Protein changes in human L3.6sl pancreatic cancer cells grown as 3D soft-agar spheroids versus 2D adherent culture

L3.6sl is a highly metastatic human pancreatic adenocarcinoma cell line. Cells were cultured either as adherent monolayers or at clonal density in soft agar for six weeks, where they grow into multicellular spheroids. The authors regard these spheroids as enriched for stem-like tumor-initiating cells. Whole-cell proteomes from the two formats were compared by isobaric labelling.

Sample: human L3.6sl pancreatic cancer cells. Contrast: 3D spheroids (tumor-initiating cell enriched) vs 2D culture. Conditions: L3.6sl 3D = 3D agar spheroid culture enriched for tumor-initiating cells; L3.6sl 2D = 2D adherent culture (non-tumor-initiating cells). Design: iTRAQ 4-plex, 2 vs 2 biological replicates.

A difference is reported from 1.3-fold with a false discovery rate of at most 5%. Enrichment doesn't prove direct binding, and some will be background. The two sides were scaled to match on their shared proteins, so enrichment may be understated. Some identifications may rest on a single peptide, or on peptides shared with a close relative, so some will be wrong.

Of 727 proteins tested, 71 were enriched.

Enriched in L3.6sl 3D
  Scavenger receptor cysteine-rich domain-containing protein DMBT1 (DMBT1) — 6.3×, 2/2 agree, q=6e-08
  Protein S100-A8 (S100A8) — 5.6×, 2/2 agree, q=6e-08
  Protein S100-A9 (S100A9) — 4.7×, 2/2 agree, q=8e-08
  Fatty acid-binding protein 5 (FABP5) — 2.9×, 2/2 agree, q=9e-07
  Macrophage migration inhibitory factor (MIF) — 2.8×, 2/2 agree, q=9e-07
  Carbamoyl-phosphate synthase [ammonia], mitochondrial (CPS1) — 2.5×, 2/2 agree, q=2e-06
  Mannosyl-oligosaccharide glucosidase (MOGS) — 2.4×, 2/2 agree, q=0.02
  Phosphatidylinositol-binding clathrin assembly protein (PICALM) — 2.3×, 2/2 agree, q=0.008
  Protein NDRG1 (NDRG1) — 2.3×, 2/2 agree, q=3e-06
  Interferon-induced GTP-binding protein Mx1 (MX1) — 2.2×, 2/2 agree, q=0.006
  Anterior gradient protein 2 homolog (AGR2) — 2.2×, 2/2 agree, q=7e-06
  Cathepsin D (CTSD) — 2.1×, 2/2 agree, q=4e-06
  Sulfotransferase 1A2 (SULT1A2) — 2.1×, 2/2 agree, q=0.0006
  Ferritin heavy chain (FTH1) — 2×, 2/2 agree, q=6e-06
  Solute carrier family 2, facilitated glucose transporter member 1 (SLC2A1) — 2×, 2/2 agree, q=7e-06
  Peroxiredoxin-like 2A (PRXL2A) — 2×, 2/2 agree, q=0.002
  HLA class I histocompatibility antigen, A alpha chain (HLA-A) — 1.9×, 2/2 agree, q=7e-06
  Galectin-3-binding protein (LGALS3BP) — 1.9×, 2/2 agree, q=0.0002
  Beta-2-microglobulin (B2M) — 1.9×, 2/2 agree, q=0.004
  Protein S100-A6 (S100A6) — 1.9×, 2/2 agree, q=1e-05
  Protein S100-P (S100P) — 1.8×, 2/2 agree, q=0.0008
  Actin-related protein 2/3 complex subunit 3 (ARPC3) — 1.8×, 2/2 agree, q=0.002
  Flotillin-2 (FLOT2) — 1.8×, 2/2 agree, q=0.0002
  Aldehyde dehydrogenase, dimeric NADP-preferring (ALDH3A1) — 1.8×, 2/2 agree, q=1e-05
  Calpastatin (CAST) — 1.8×, 2/2 agree, q=0.0001
  Histone H1.0 (H1-0) — 1.8×, 2/2 agree, q=1e-05
  Peroxiredoxin-5, mitochondrial (PRDX5) — 1.8×, 2/2 agree, q=2e-05
  Gamma-enolase (ENO2) — 1.7×, 2/2 agree, q=0.01
  Cystatin-B (CSTB) — 1.7×, 2/2 agree, q=7e-05
  Ester hydrolase C11orf54 (C11orf54) — 1.7×, 2/2 agree, q=0.03
  Mannose-6-phosphate isomerase (MPI) — 1.7×, 2/2 agree, q=0.006
  Lysosome-associated membrane glycoprotein 2 (LAMP2) — 1.6×, 2/2 agree, q=0.03
  Heat shock protein beta-1 (HSPB1) — 1.6×, 2/2 agree, q=7e-05
  Gamma-interferon-inducible protein 16 (IFI16) — 1.6×, 2/2 agree, q=0.002
  Flotillin-1 (FLOT1) — 1.6×, 2/2 agree, q=0.01
  Prosaposin (PSAP) — 1.6×, 2/2 agree, q=0.003
  Heterogeneous nuclear ribonucleoprotein H2 (HNRNPH2) — 1.5×, 2/2 agree, q=0.04
  Phosphatidylethanolamine-binding protein 1 (PEBP1) — 1.5×, 2/2 agree, q=7e-05
  Argininosuccinate synthase (ASS1) — 1.5×, 2/2 agree, q=7e-05
  Superoxide dismutase [Mn], mitochondrial (SOD2) — 1.5×, 2/2 agree, q=0.001
  Mucin-4 (MUC4) — 1.5×, 2/2 agree, q=0.02
  Transmembrane protein 214 (TMEM214) — 1.5×, 2/2 agree, q=0.0001
  Protein disulfide-isomerase A3 (PDIA3) — 1.5×, 2/2 agree, q=0.0001
  Glutathione S-transferase P (GSTP1) — 1.5×, 2/2 agree, q=0.0001
  Phosphoglycerate kinase 1 (PGK1) — 1.5×, 2/2 agree, q=0.0001
  Heat shock 70 kDa protein 1B (HSPA1B) — 1.4×, 2/2 agree, q=0.0002
  Heterochromatin protein 1-binding protein 3 (HP1BP3) — 1.4×, 2/2 agree, q=0.003
  Adipocyte plasma membrane-associated protein (APMAP) — 1.4×, 2/2 agree, q=0.02
  Ubiquitin-ribosomal protein eL40 fusion protein (UBA52) — 1.4×, 2/2 agree, q=0.0002
  Cytochrome c oxidase subunit 7A2, mitochondrial (COX7A2) — 1.4×, 2/2 agree, q=0.002
  Calreticulin (CALR) — 1.4×, 2/2 agree, q=0.0003
  Aldehyde dehydrogenase family 3 member A2 (ALDH3A2) — 1.4×, 2/2 agree, q=0.02
  Peptidyl-prolyl cis-trans isomerase B (PPIB) — 1.4×, 2/2 agree, q=0.0004
  FAS-associated factor 2 (FAF2) — 1.4×, 2/2 agree, q=0.02
  Ras-related protein Rap-1A (RAP1A) — 1.3×, 2/2 agree, q=0.03
  Reticulocalbin-1 (RCN1) — 1.3×, 2/2 agree, q=0.05
  Tripartite motif-containing protein 29 (TRIM29) — 1.3×, 2/2 agree, q=0.01
  Protein S100-A11 (S100A11) — 1.3×, 2/2 agree, q=0.003
  Glucose-6-phosphate isomerase (GPI) — 1.3×, 2/2 agree, q=0.0006
  Triosephosphate isomerase (TPI1) — 1.3×, 2/2 agree, q=0.0006
  Large ribosomal subunit protein eL31 (RPL31) — 1.3×, 2/2 agree, q=0.01
  ERO1-like protein alpha (ERO1A) — 1.3×, 2/2 agree, q=0.005
  Delta(3,5)-Delta(2,4)-dienoyl-CoA isomerase, mitochondrial (ECH1) — 1.3×, 2/2 agree, q=0.02
  Protein Niban 2 (NIBAN2) — 1.3×, 2/2 agree, q=0.01
  Major vault protein (MVP) — 1.3×, 2/2 agree, q=0.02
  Phosphoglycerate kinase 2 (PGK2) — 1.3×, 2/2 agree, q=0.003
  Sodium/potassium-transporting ATPase subunit beta-3 (ATP1B3) — 1.3×, 2/2 agree, q=0.01
  Acetyl-CoA acetyltransferase, cytosolic (ACAT2) — 1.3×, 2/2 agree, q=0.03
  Acyl-CoA-binding protein (DBI) — 1.3×, 2/2 agree, q=0.0008
  Ras-related protein Rab-10 (RAB10) — 1.3×, 2/2 agree, q=0.004
  14-3-3 protein gamma (YWHAG) — 1.3×, 2/2 agree, q=0.0008

S100A8 and S100A9 are among the strongest increases in spheroids, alongside DMBT1. Hypoxia-linked proteins such as NDRG1, the glucose transporter GLUT1 (SLC2A1) and ENO2 are also higher, consistent with poorly oxygenated spheroid cores. Interferon-related proteins are raised as well, including MX1, HLA-A and beta-2-microglobulin.